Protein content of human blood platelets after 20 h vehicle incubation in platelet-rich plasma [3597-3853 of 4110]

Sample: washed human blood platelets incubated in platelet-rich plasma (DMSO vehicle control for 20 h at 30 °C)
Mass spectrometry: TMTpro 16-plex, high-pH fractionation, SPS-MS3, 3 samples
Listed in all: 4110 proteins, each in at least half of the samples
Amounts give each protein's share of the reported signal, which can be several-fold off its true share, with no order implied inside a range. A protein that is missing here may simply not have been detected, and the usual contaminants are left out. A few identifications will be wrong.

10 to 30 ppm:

| gene or accession | protein id | name |
| --- | --- | --- |
| A0A140VK06 | A0A140VK06 | Testis tissue sperm-binding protein Li 39a |
| A0A1U9X8X5 | A0A1U9X8X5 | Corneodesmosin |
| A0A384MTJ7 | A0A384MTJ7 | Epididymis secretory sperm binding protein |
| A0A5C2G2M8 | A0A5C2G2M8 | IGL c593_light_IGKV3-15_IGKJ1 |
| A0A5C2G6C2 | A0A5C2G6C2 | IGH c546_heavy__IGHV1-46_IGHD3-10_IGHJ5 |
| A0A5C2GQA3 | A0A5C2GQA3 | IG c1585_heavy_IGHV3-21_IGHD3-22_IGHJ5 |
| A0A7S5EUY5 | A0A7S5EUY5 | IGH c347_heavy_IGHV1-18_IGHD3-10_IGHJ4 |
| A4UCR9 | A4UCR9 | Mitochondrial 28S ribosomal protein S34 |
| AACS | Q86V21 | Acetoacetyl-CoA synthetase |
| AAGAB | Q6PD74 | Alpha- and gamma-adaptin-binding protein p34 |
| ACIN1 | Q9UKV3 | Apoptotic chromatin condensation inducer in the nucleus |
| ACOX3 | O15254 | Peroxisomal acyl-coenzyme A oxidase 3 |
| ACTBL2 | Q562R1 | Beta-actin-like protein 2 |
| ACTN2 | A0A804HI95 | Alpha-actinin-2 |
| ACTR3B | Q9P1U1 | Actin-related protein 3B |
| ALS2CL | Q60I27 | ALS2 C-terminal-like protein |
| ANKRD17 | O75179 | Ankyrin repeat domain-containing protein 17 |
| ARL13B | A0A7P0T9C1 | ADP-ribosylation factor-like protein 13B |
| ARPC5L | A0A024R897 | Actin-related protein 2/3 complex subunit 5 |
| ASCC1 | E9PQZ6 | Activating signal cointegrator 1 complex subunit 1 |
| ATG16L1 | Q676U5 | Autophagy-related protein 16-1 |
| AXIN1 | A0A0S2Z4M1 | Axin-1 |
| B0AZN7 | B0AZN7 | cDNA, FLJ79477, highly similar to Protein-glutamine gamma-glutamyltransferase K |
| B2R6U8 | B2R6U8 | Cleavage and polyadenylation specificity factor subunit 5 |
| B2R6W1 | B2R6W1 | cDNA, FLJ93143, highly similar to Homo sapiens complement component 7 (C7), mRNA |
| B2R815 | B2R815 | cDNA, FLJ93695, highly similar to Homo sapiens serpin peptidase inhibitor, clade A (alpha-1 antiproteinase, antitrypsin), member 4 (SERPINA4), mRNA |
| B2R932 | B2R932 | cDNA, FLJ94187, highly similar to Homo sapiens CD99 antigen (CD99), mRNA |
| B2RDN9 | B2RDN9 | ATP-dependent DNA helicase 2 subunit 1 |
| B3KM57 | B3KM57 | CCR4-NOT transcription complex subunit 7 |
| B3KMW0 | B3KMW0 | Conserved oligomeric Golgi complex subunit 5 |
| B3KQ33 | B3KQ33 | cDNA FLJ32715 fis, clone TESTI2000784, highly similar to Importin-4 |
| B3KT60 | B3KT60 | Phosphodiesterase |
| B3KTC3 | B3KTC3 | cDNA FLJ38059 fis, clone CTONG2014946, highly similar to Gigaxonin |
| B3KTP2 | B3KTP2 | cDNA FLJ38558 fis, clone HCHON2003327, highly similar to Puromycin-sensitive aminopeptidase |
| B3KVU7 | B3KVU7 | cDNA FLJ41544 fis, clone CERVX2002430, highly similar to Vesicle-associated membrane protein-associated protein B/C |
| B4DDK9 | B4DDK9 | Alpha-1,6-mannosyl-glycoprotein 2-beta-N-acetylglucosaminyltransferase |
| B4DK64 | B4DK64 | cDNA FLJ58193, highly similar to Protein phosphatase Slingshot homolog 2 |
| B4DKI9 | B4DKI9 | cDNA FLJ54799, highly similar to Mitochondrial 28S ribosomal protein S27 |
| B4DKM0 | B4DKM0 | cDNA FLJ51883, highly similar to Mitochondrial 39S ribosomal protein L3 |
| B4DL86 | B4DL86 | 6-phosphogluconate dehydrogenase, decarboxylating |
| B4DLS3 | B4DLS3 | cDNA FLJ55303, highly similar to Proteinase-activated receptor 1 |
| B4DMJ5 | B4DMJ5 | cDNA FLJ53012, highly similar to Tubulin beta-7 chain |
| B4DPR2 | B4DPR2 | cDNA FLJ50830, highly similar to Serum albumin |
| B4DS66 | B4DS66 | MICOS complex subunit MIC60 |
| B4DTC8 | B4DTC8 | cDNA FLJ57432, highly similar to Endoglin |
| B4DX63 | B4DX63 | cDNA FLJ57645, highly similar to WD repeat domain phosphoinositide-interacting protein 1 |
| B4E070 | B4E070 | cDNA FLJ53519, highly similar to Rab GDP dissociation inhibitor alpha |
| B4E0T8 | B4E0T8 | cDNA FLJ59649, highly similar to Myosin-18A |
| B4E2Z1 | B4E2Z1 | cDNA FLJ57448, highly similar to Mitogen-activated protein kinase kinase kinase kinase 2 |
| B4E3Q9 | B4E3Q9 | Metavinculin |
| B7Z3F8 | B7Z3F8 | Sodium/potassium-transporting ATPase subunit alpha |
| B7Z9L3 | B7Z9L3 | Chloride channel protein |
| BAK1 | A0A0A0MRG8 | Bcl-2 homologous antagonist/killer |
| BCL10 | A0A087WWW9 | B-cell lymphoma/leukemia 10 |
| BET1L | Q9NYM9 | BET1-like protein |
| BLOC1S3 | Q6QNY0 | Biogenesis of lysosome-related organelles complex 1 subunit 3 |
| BLOC1S6 | H3BST1 | Biogenesis of lysosome-related organelles complex 1 subunit 6 |
| BRCC3 | P46736 | Lys-63-specific deubiquitinase BRCC36 |
| BSDC1 | Q9NW68 | BSD domain-containing protein 1 |
| C15orf38-AP3S2 | A0A0A6YYH1 | Arpin |
| C19orf2 | Q6NX55 | Chromosome 19 open reading frame 2 |
| C6orf130 | A0A024RCY9 | Chromosome 6 open reading frame 130, isoform CRA_b |
| C6orf136 | Q5SQH8 | Uncharacterized protein C6orf136 |
| CANT1 | K7EN15 | Soluble calcium-activated nucleotidase 1 |
| CARD6 | Q9BX69 | Caspase recruitment domain-containing protein 6 |
| CCDC115 | B8ZZ99 | Coiled-coil domain-containing protein 115 |
| CCNDBP1 | O95273 | Cyclin-D1-binding protein 1 |
| CCZ1B | P86790 | Vacuolar fusion protein CCZ1 homolog B |
| CD38 | P28907 | ADP-ribosyl cyclase/cyclic ADP-ribose hydrolase 1 |
| CETN2 | P41208 | Centrin-2 |
| CFL2 | Q549N0 | Cofilin 2 (Muscle), isoform CRA_a |
| CLIP2 | A7E2F7 | CAP-GLY domain containing linker protein 2 |
| CMC4 | P56277 | Cx9C motif-containing protein 4 |
| COL6A1 | P12109 | Collagen alpha-1(VI) chain |
| COMMD2 | Q86X83 | COMM domain-containing protein 2 |
| CRADD | B5BU44 | CASP2 and RIPK1 domain containing adaptor with death domain |
| CRELD2 | Q6UXH1 | Protein disulfide isomerase CRELD2 |
| CRPF46 | A0A076NA11 | Centrosome-related protein F46 |
| CRYM | Q14894 | Ketimine reductase mu-crystallin |
| CSNK1A1 | D6REM4 | Casein kinase I isoform alpha |
| CSNK1G2 | P78368 | Casein kinase I isoform gamma-2 |
| CTNNB1 | A0A2R8Y7Z0 | Catenin beta-1 |
| CXCL5 | Q6I9S7 | C-X-C motif chemokine |
| CYLD | J3KRR7 | Deubiquitinating enzyme CYLD |
| CYTH1 | Q15438 | Cytohesin-1 |
| D7RF68 | D7RF68 | AGTRAP-BRAF fusion protein |
| DAGLB | Q8NCG7 | Diacylglycerol lipase-beta |
| DCK | P27707 | Deoxycytidine kinase |
| DCLK3 | A0A1B0GTZ4 | Serine/threonine-protein kinase DCLK3 |
| DCUN1D3 | Q8IWE4 | DCN1-like protein 3 |
| DHRS1 | Q96LJ7 | Dehydrogenase/reductase SDR family member 1 |
| DIP2B | Q9P265 | Disco-interacting protein 2 homolog B |
| DIS3L2 | Q8IYB7 | DIS3-like exonuclease 2 |
| DKFZp686M088 | Q68DH9 | Calcium-transporting ATPase |
| DPH6 | Q7L8W6 | Diphthine--ammonia ligase |
| DPP8 | A0A024R5Z6 | Dipeptidyl-peptidase 8, isoform CRA_f |
| DTNBP1 | A0A087WYP9 | Dysbindin |
| DYNC1I1 | Q8IY52 | DYNC1I1 protein |
| EIF4EBP2 | Q6FG68 | eIF4EBP2 protein |
| ELP4 | B1B1I7 | Elongator complex protein 4 |
| EOGT | Q5NDL2 | EGF domain-specific O-linked N-acetylglucosamine transferase |
| EPB41L2 | E9PHY5 | Band 4.1-like protein 2 |
| FADD | Q13158 | FAS-associated death domain protein |
| FAM174A | Q8TBP5 | Membrane protein FAM174A |
| FAM20B | O75063 | Glycosaminoglycan xylosylkinase |
| FAM89B | Q8N5H3 | Leucine repeat adapter protein 25 |
| FAM98B | Q52LJ0 | Protein FAM98B |
| FBXO4 | D6RAJ6 | F-box only protein 4 |
| FERMT1 | Q49AC8 | FERMT1 protein |
| FLNB | A0A024R321 | Filamin B, beta (Actin binding protein 278), isoform CRA_a |
| FMNL1 | O95466 | Formin-like protein 1 |
| FMR1 | W5ZQ92 | Synaptic functional regulator FMR1 |
| FNTB | P49356 | Protein farnesyltransferase subunit beta |
| FYN | P06241 | Tyrosine-protein kinase Fyn |
| G6PD | Q0PHS4 | Glucose-6-phosphate dehydrogenase |
| GDI2 | Q5SX86 | Rab GDP dissociation inhibitor |
| GFOD1 | Q9NXC2 | Glucose-fructose oxidoreductase domain-containing protein 1 |
| GLUL | A0A2R8YDT1 | Glutamine synthetase |
| GNB1 | B3KVK2 | Guanine nucleotide-binding protein G(I)/G(S)/G(T) subunit beta-1 |
| GOLGA7 | Q7Z5G4 | Golgin subfamily A member 7 |
| GOSR2 | A0A1W2PQ77 | Golgi SNAP receptor complex member 2 |
| GREB1 | Q4ZG55 | Protein GREB1 |
| GSN | A0A0A0MS51 | Actin-depolymerizing factor |
| GTPBP10 | A4D1E9 | GTP-binding protein 10 |
| HABP4 | Q5JVS0 | Intracellular hyaluronan-binding protein 4 |
| HBG2 | A0A515HFS3 | Hemoglobin subunit gamma |
| HEL-176 | V9HVZ7 | Epididymis luminal protein 176 |
| HIST1H4J | B2R4R0 | Histone H4 |
| HLA-C | P10321 | HLA class I histocompatibility antigen, C alpha chain |
| HMGB1 | A0A286R9D9 | High mobility group protein 1 |
| HMHA1 | Q8IYN3 | HMHA1 protein |
| HNRNPM | A0A087X0X3 | Heterogeneous nuclear ribonucleoprotein M |
| IPLA2(GAMMA) | A0A024R746 | Intracellular membrane-associated calcium-independent phospholipase A2 gamma, isoform CRA_a |
| IRAK1 | D3YTB5 | Interleukin-1 receptor-associated kinase 1 |
| JCAD | Q9P266 | Junctional cadherin 5-associated protein |
| JPT1 | Q9UK76 | Jupiter microtubule associated homolog 1 |
| KIF13A | A0A1B0GUA8 | Kinesin-like protein KIF13A |
| KIFAP3 | Q92845 | Kinesin-associated protein 3 |
| KIFBP | A0A6Q8PH45 | KIF-binding protein |
| LAMTOR3 | Q9UHA4 | Ragulator complex protein LAMTOR3 |
| LCMT1 | Q9UIC8 | Leucine carboxyl methyltransferase 1 |
| LDAH | B5MDU6 | Lipid droplet-associated hydrolase |
| LDLR | Q9UH51 | Low density lipoprotein receptor |
| LRP8 | Q14114 | Low-density lipoprotein receptor-related protein 8 |
| LRRC8C | Q8TDW0 | Volume-regulated anion channel subunit LRRC8C |
| LSM8 | O95777 | U6 snRNA-associated Sm-like protein LSm8 |
| LURAP1L | Q8IV03 | Leucine rich adaptor protein 1-like |
| LUZP1 | Q86V48 | Leucine zipper protein 1 |
| LY6G6D | A0A1L6Z9Y6 | Lymphocyte antigen 6 complex locus G6D |
| LYZ | P61626 | Lysozyme C |
| MACROD1 | Q9BQ69 | ADP-ribose glycohydrolase MACROD1 |
| MAP2K5 | A0A024R5X5 | Mitogen-activated protein kinase kinase 5, isoform CRA_b |
| MAP2K6 | A8K3Y2 | Mitogen-activated protein kinase kinase 6 |
| MAX | Q8TAX8 | Myc-associated factor X |
| MFGE8 | Q08431 | Lactadherin |
| MIB1 | Q86YT6 | E3 ubiquitin-protein ligase MIB1 |
| MKRN2 | Q9H000 | E3 ubiquitin-protein ligase makorin-2 |
| MRPL54 | Q6P161 | Large ribosomal subunit protein mL54 |
| MRPS22 | P82650 | Small ribosomal subunit protein mS22 |
| MTIF2 | P46199 | Translation initiation factor IF-2, mitochondrial |
| MTIF3 | A0A024RDQ7 | Mitochondrial translational initiation factor 3, isoform CRA_a |
| MTPAP | Q9NVV4 | Poly(A) RNA polymerase, mitochondrial |
| MTRES1 | Q9P0P8 | Mitochondrial transcription rescue factor 1 |
| NDUFA3 | O95167 | NADH dehydrogenase [ubiquinone] 1 alpha subcomplex subunit 3 |
| NDUFB6 | A0A087WZX2 | Complex I-B17 |
| NIPAL3 | Q6P499 | NIPA-like protein 3 |
| NOTCH1 | A0A7P0TB20 | Neurogenic locus notch homolog protein 1 |
| NRBP2 | Q9NSY0 | Nuclear receptor-binding protein 2 |
| NT5M | Q2I378 | 5'(3')-deoxyribonucleotidase, mitochondrial |
| NUP88 | Q99567 | Nuclear pore complex protein Nup88 |
| OCC1 | Q8TAD7 | Overexpressed in colon carcinoma 1 protein |
| OPA3 | Q9H6K4 | Optic atrophy 3 protein |
| OSBPL9 | Q96SU4 | Oxysterol-binding protein-related protein 9 |
| PCBD2 | Q9H0N5 | Pterin-4-alpha-carbinolamine dehydratase 2 |
| PCSK5 | Q92824 | Proprotein convertase subtilisin/kexin type 5 |
| PDIA3 | H7BZJ3 | Protein disulfide-isomerase A3 |
| PDIA4 | A0A499FI48 | Protein disulfide-isomerase |
| PGGT1B | P53609 | Geranylgeranyl transferase type-1 subunit beta |
| PIG37 | Q2TU82 | Kinase |
| PIK3R2 | O00459 | Phosphatidylinositol 3-kinase regulatory subunit beta |
| PIPSL | A2A3N6 | Putative PIP5K1A and PSMD4-like protein |
| PLEKHA5 | B4DJX4 | Pleckstrin homology domain-containing family A member 5 |
| PM20D2 | Q8IYS1 | Xaa-Arg dipeptidase |
| PPOX | P50336 | Protoporphyrinogen oxidase |
| PRTN3 | U3KPS2 | Myeloblastin |
| PSD4 | Q8NDX1 | PH and SEC7 domain-containing protein 4 |
| PSMG1 | O95456 | Proteasome assembly chaperone 1 |
| PSMG3 | Q9BT73 | Proteasome assembly chaperone 3 |
| Q05JX5 | Q05JX5 | DNA dC->dU-editing enzyme APOBEC-3G |
| Q53FP3 | Q53FP3 | Cysteine desulfurase, mitochondrial |
| Q59FM8 | Q59FM8 | RBR-type E3 ubiquitin transferase |
| Q59GX2 | Q59GX2 | Glucose transporter type 1, erythrocyte/brain |
| Q5U086 | Q5U086 | Serine/threonine-protein phosphatase |
| Q86SR3 | Q86SR3 | CEL protein |
| Q86U75 | Q86U75 | Dihydropyrimidinase-related protein 2 |
| Q8IZZ5 | Q8IZZ5 | Coagulation factor XII-Mie |
| Q96N80 | Q96N80 | cDNA FLJ31273 fis, clone KIDNE2006299, weakly similar to BOB1 PROTEIN |
| Q9NXF0 | Q9NXF0 | cDNA FLJ20288 fis, clone HEP04414 |
| RAB24 | D6RFW3 | Ras-related protein Rab-24 |
| RALGAPA1 | A0A1B0GUI1 | Ral GTPase-activating protein subunit alpha-1 |
| RARS2 | Q5T160 | Probable arginine--tRNA ligase, mitochondrial |
| RBMXL3 | Q8N7X1 | RNA-binding motif protein, X-linked-like-3 |
| RBX1 | P62877 | E3 ubiquitin-protein ligase RBX1 |
| RCAN3 | H0YF64 | Calcipressin-3 |
| REXO2 | H0YGR4 | Oligoribonuclease, mitochondrial |
| RFFL | Q8WZ73 | E3 ubiquitin-protein ligase rififylin |
| RIPOR2 | F5GX51 | Rho family-interacting cell polarization regulator 2 |
| RMND1 | A0A2R8Y4J4 | Required for meiotic nuclear division protein 1 homolog |
| RPS21 | P63220 | Small ribosomal subunit protein eS21 |
| RPTOR | Q8N122 | Regulatory-associated protein of mTOR |
| SAG | P10523 | S-arrestin |
| SCYL3 | Q8IZE3 | Protein-associating with the carboxyl-terminal domain of ezrin |
| SEC61A1 | B4DR61 | Protein transport protein Sec61 subunit alpha isoform 1 |
| SELENOT | P62341 | Thioredoxin reductase-like selenoprotein T |
| SERPINA5 | G3V2M1 | Plasma serine protease inhibitor |
| SET | A0A024R895 | SET translocation (Myeloid leukemia-associated), isoform CRA_b |
| SETD3 | A0A024R6K3 | Protein-histidine N-methyltransferase |
| SFT2D2 | Q5TIH2 | Vesicle transport protein |
| SLC12A2 | Q53ZR1 | Bumetanide-sensitive Na-K-Cl cotransporter |
| SLC35B1 | P78383 | Solute carrier family 35 member B1 |
| SLC9A7 | A0A087WXD1 | Sodium/hydrogen exchanger |
| SMAD5 | Q99717 | Mothers against decapentaplegic homolog 5 |
| SMC4 | Q9NTJ3 | Structural maintenance of chromosomes protein 4 |
| SPECC1L | A0A494C1J1 | Cytospin-A |
| SPP2 | Q13103 | Secreted phosphoprotein 24 |
| SPRY2 | O43597 | Protein sprouty homolog 2 |
| SVBP | Q8N300 | Small vasohibin-binding protein |
| TATDN1 | A0A0D9SGD3 | Putative deoxyribonuclease TATDN1 |
| TBC1D22A | A0A0A0MRY0 | TBC1 domain family member 22A |
| TEPSIN | A0A1B0GV70 | AP-4 complex accessory subunit Tepsin |
| TERF2IP | Q9NYB0 | Telomeric repeat-binding factor 2-interacting protein 1 |
| TIMM9 | A0A024R648 | Translocase of inner mitochondrial membrane 9 homolog (Yeast), isoform CRA_a |
| TMED4 | Q7Z7H5 | Transmembrane emp24 domain-containing protein 4 |
| TMEM9B | Q9NQ34 | Transmembrane protein 9B |
| TMIGD2 | Q96BF3 | Transmembrane and immunoglobulin domain-containing protein 2 |
| TNIP2 | Q8NFZ5 | TNFAIP3-interacting protein 2 |
| TNK2 | C9J1X3 | Non-specific protein-tyrosine kinase |
| TOMM40L | Q969M1 | Mitochondrial import receptor subunit TOM40B |
| TRAF7 | Q6Q0C0 | E3 ubiquitin-protein ligase TRAF7 |
| TRAPPC13 | A5PLN9 | Trafficking protein particle complex subunit 13 |
| TRIM5 | A0A804HHS7 | Tripartite motif-containing protein 5 |
| TSC1 | A0A2R8Y5N2 | Hamartin |
| TSC2 | A0A1V1FTF4 | Tuberin |
| TSC22D1 | Q15714 | TSC22 domain family protein 1 |
| TSTD1 | Q8NFU3 | Thiosulfate:glutathione sulfurtransferase |
| TTC19 | A0A024RD83 | Tetratricopeptide repeat domain 19, isoform CRA_a |
| UBE2D1 | P51668 | Ubiquitin-conjugating enzyme E2 D1 |
| UBN1 | Q9NPG3 | Ubinuclein-1 |
| UNQ5809 | Q6UWH2 | Succinate dehydrogenase [ubiquinone] cytochrome b small subunit |
| VAMP4 | O75379 | Vesicle-associated membrane protein 4 |
| VAMP5 | O95183 | Vesicle-associated membrane protein 5 |
| VTI1A | Q96AJ9 | Vesicle transport through interaction with t-SNAREs homolog 1A |
| WASHC3 | F5GZ97 | Coiled-coil domain-containing protein 53 |
| ZFPL1 | O95159 | Zinc finger protein-like 1 |
| ZFYVE19 | H3BRF9 | Abscission/NoCut checkpoint regulator |
| ZNFX1 | Q9P2E3 | NFX1-type zinc finger-containing protein 1 |
| ZNRD2 | G3V1B8 | Protein ZNRD2 |